## Os06g0139900 Proteasome subunit beta, Oryza sativa [A0A0P0WSS1]

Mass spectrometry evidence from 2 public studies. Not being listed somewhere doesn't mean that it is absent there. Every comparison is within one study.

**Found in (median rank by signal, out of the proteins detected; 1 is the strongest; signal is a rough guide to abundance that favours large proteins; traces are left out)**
- seed | rank 560 of 6000 (1 study)
- shoot (Oryza sativa with Rhizoctonia solani) | rank 2400 of 4300 (1 study)
- shoot | rank 2500 of 4300 (1 study)